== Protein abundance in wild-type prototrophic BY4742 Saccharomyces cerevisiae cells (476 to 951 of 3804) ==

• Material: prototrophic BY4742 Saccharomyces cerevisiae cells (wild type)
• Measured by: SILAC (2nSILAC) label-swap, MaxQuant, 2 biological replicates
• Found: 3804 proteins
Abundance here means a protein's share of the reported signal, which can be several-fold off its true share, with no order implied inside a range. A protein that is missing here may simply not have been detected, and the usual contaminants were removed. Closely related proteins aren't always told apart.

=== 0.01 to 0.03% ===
• AAP1
• ABF1
• ABP140
• ACO2
• ACP1
• ADE1
• ADE12
• ADE2
• ADE4
• AHA1
• AIM9
• AIP1
• ALO1
• ANP1
• APT1
• ARA1
• ARC35
• ARC40
• ARD1
• ARI1
• ARO10
• ARO7
• ARO9
• ARP2
• ARP3
• ARX1
• ASP1
• ATP14
• ATP3
• ATP4
• ATP5
• ATP7
• BAT2
• BCP1
• BCY1
• BEM2
• BLM10
• BMS1
• BNA1
• BRE5
• BRX1
• CAF20
• CAJ1
• CAP2
• CCP1
• CCS1
• CCT6
• CDC10
• CDC12
• CDC3
• CDC37
• CDC39
• CDC42
• CHO2
• CHZ1
• CIC1
• CLC1
• CMD1
• COR1
• CPR3
• CPS1
• CRM1
• CRP1
• CSR1
• CTR9
• CUE5
• CWH41
• CWP1
• DBP3
• DBP9
• DLD1
• DNF2
• DNM1
• DOP1
• DPP1
• DSK2
• EBP2
• ECM29
• EFM5
• EHT1
• ELO3
• EMC1
• EMP47
• ENP1
• ERB1
• ERG1
• ERG11
• ERG2
• ERG9
• ERV46
• ETT1
• EXG1
• FCY1
• FPR4
• FSF1
• GAR1
• GAS3
• GAS5
• GCN20
• GCS1
• GCV3
• GDA1
• GDI1
• GGA2
• GLC7
• GLO3
• GRE3
• GRX1
• GRX2
• GSF2
• HCH1
• HEF3
• HEK2
• HEM15
• HIS1
• HIS5
• HMF1
• HNT1
• HPT1
• HRI1
• HRP1
• HXK1
• HXT1
• HXT3
• IDH1
• IFA38
• IKI3
• IMD2
• IST2
• ISW1
• ITR1
• KAP95
• KES1
• KGD1
• KHA1
• KRE2
• KRE33
• KRE6
• KRI1
• LAP3
• LHP1
• LSB3
• LSC2
• LSG1
• LYS21
• LYS4
• LYS9
• MAK21
• MAP2
• MCK1
• MDH3
• MDM38
• MDN1
• MET17
• MET22
• MET7
• MIR1
• MLP1
• MNN5
• MNP1
• MRP8
• MRT4
• MTC1
• MTR4
• MYO2
• MYO5
• NAB6
• NAN1
• NAP1
• NAT1
• NCE102
• NCE103
• NDE1
• NHP2
• NHP6A
• NIF3
• NMA111
• NMD3
• NOC2
• NOG2
• NOP10
• NOP12
• NOP13
• NOP14
• NOP2
• NOT3
• NPA3
• NPT1
• NUM1
• OLE1
• PAC1
• PAN5
• PAT1
• PBP1
• PDC5
• PDX1
• PEP4
• PFY1
• PGM1
• PIM1
• PMT1
• PMT2
• PMT4
• PNC1
• POB3
• POL2
• POL30
• PRD1
• PRE1
• PRE10
• PRE2
• PRE3
• PRE5
• PRE6
• PRE7
• PRE8
• PRP22
• PRP43
• PRS1
• PRS3
• PRS5
• PSE1
• PSP2
• PTC2
• PTC7
• PUB1
• PUF6
• PUP1
• PUP3
• PUS1
• PUS7
• PUT2
• PWP1
• QNS1
• QRI1
• RAD23
• RAS2
• RBL2
• RDI1
• RDL1
• RET2
• RFA1
• RHO1
• RIB3
• RIB4
• RKI1
• RLP7
• RPA12
• RPA49
• RPB8
• RPC10
• RPC19
• RPC40
• RPL14B
• RPL24B
• RPL26A
• RPL33B
• RPL37B
• RPL39
• RPN10
• RPN12
• RPN3
• RPN6
• RPN7
• RPN8
• RPN9
• RPS30B/RPS30A
• RPS9A
• RPT2
• RPT3
• RPT4
• RPT5
• RPT6
• RRB1
• RRP12
• RSC8
• RSM24
• RVS161
• RVS167
• SAG1
• SAM4
• SBA1
• SCD6
• SCW4
• SEC13
• SEC16
• SEC17
• SEC18
• SEC63
• SEC7
• SFA1
• SFM1
• SHB17
• SHE10
• SHP1
• SKP1
• SLA1
• SLA2
• SLC1
• SMI1
• SMT3
• SNQ2
• SOL3
• SPA2
• SRM1
• SRP1
• SRP54
• SRP68
• SRV2
• SSD1
• SSO2
• SSS1
• STE12
• STE24
• SVF1
• SXM1
• SYH1
• SYP1
• TCB1
• TIF35
• TIM44
• TIM50
• TMA22
• TOM22
• TOM40
• TOP2
• TPA1
• TPD3
• TPM2
• TPS1
• TPS2
• TPS3
• TRA1
• TRM1
• TRX1
• TSL1
• TUF1
• TY1B-MR1
• TY2B-GR2/TY2B-F
• UBC1
• UBP1
• UBP3
• UBP6
• URA1
• URB1
• USO1
• UTP10
• UTP20
• UTP22
• UTP4
• UTR2
• VAC8
• VIP1
• VMA8
• VPS13
• VPS30
• VTC2
• VTC4
• WBP1
• YAR1
• YBL036C
• YBT1
• YCK2
• YER156C
• YGL242C
• YGR054W
• YGR130C
• YIL067C
• YIP3
• YJL055W
• YKE2
• YKR018C
• YLR179C
• YLR257W
• YMR027W
• YMR099C
• YMR315W
• YNK1
• YNL208W
• YNR021W
• YOR283W
• YPL225W
• YPR1
• YPT31
• YPT7
• YSA1
• ZPR1

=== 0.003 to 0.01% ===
• AAH1
• ADE17
• ARG5,6
• BFR2
• BNA3
• CDC53
• CPR5
• CPR7
• CRH1
• CTS1
• DCP2
• DIS3
• DPH5
• DRS1
• EMI2
• ENP2
• ENT3
• ERG27
• ERG4
• ETR1
• GBP2
• GCD6
• GSH2
• HAM1
• IMH1
• INP53
• KIN2
• LCB1
• MDY2
• MIX17
• MLP2
• MNN11
• MNN2
• MRI1
• NAM7
• NAS6
• NET1
• NIT3
• NOP4
• NUP159
• NUP57
• NUP60
• OAC1
• ODC2
• PCM1
• PCS60
• PDR16
• PDX3
• PEP1
• PEX25
• PHB2
• POM152
• PRI1
• PRP8
• RAP1
• RBG1
• RBG2
• REB1
• RHO3
• RNQ1
• RPE1
• RPN5
• SCW10
• SDH1
• SEC66
• SFB3
• SNF1
• SNF4
• SOG2
• SPE2
• SPN1
• SSF1
• TAH11
• TDA5
• TIM13
• TRM8
• UGA1
• URA4
• URA6
• UTH1
• UTP13
• VTC3
• YCF1
• YCR051W
• YPK1
• YPR148C
• YRB2
• YTM1
• ZRC1